Title: IL1RN (Interleukin-1), Macaca mulatta

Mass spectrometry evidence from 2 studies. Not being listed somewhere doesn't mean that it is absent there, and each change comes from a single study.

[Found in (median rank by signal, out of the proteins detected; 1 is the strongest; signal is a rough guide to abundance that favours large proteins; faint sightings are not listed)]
- lung  no. 1100 of 6200 (1 study)
- facial skin  no. 1300 of 3400 (1 study)
- skin of back  no. 2000 of 5300 (1 study)
- thyroid gland  no. 3200 of 5000 (1 study)

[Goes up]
- gestation day 110 vs day 85, in albumin-depleted amniotic fluid from pregnant rhesus macaques: 2× (n=7)
- gestation day 135 vs day 85, in albumin-depleted amniotic fluid from pregnant rhesus macaques: 1.7× (n=7)